CHLRE_17g734548v5 pyruvate, phosphate dikinase, Chlamydomonas reinhardtii

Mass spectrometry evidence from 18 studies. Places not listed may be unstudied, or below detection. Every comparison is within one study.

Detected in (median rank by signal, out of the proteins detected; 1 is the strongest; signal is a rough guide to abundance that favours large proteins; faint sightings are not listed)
cultured cells: #520 of 2700 (16 studies, middle half 420 to 690)

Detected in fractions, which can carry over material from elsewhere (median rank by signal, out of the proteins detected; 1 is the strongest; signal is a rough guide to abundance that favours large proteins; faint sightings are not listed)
cultured cells, membranes: #180 of 1800 (1 study)

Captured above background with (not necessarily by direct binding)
uL5c-HA pull-down vs untagged control, both at 25 °C — anti-HA pull-downs of plastid ribosomes (uL5c-HA) from Chlamydomonas reinhardtii CC-1690 cells vs anti-HA pull-downs from Chlamydomonas reinhardtii CC-1690 cells without HA-tagged protein — 35-fold (n=3)
uL5c-HA pull-down vs untagged control, both after 180 min at 40 °C — anti-HA pull-downs of plastid ribosomes (uL5c-HA) from Chlamydomonas reinhardtii CC-1690 cells vs anti-HA pull-downs from Chlamydomonas reinhardtii CC-1690 cells without HA-tagged protein — 91-fold (n=3)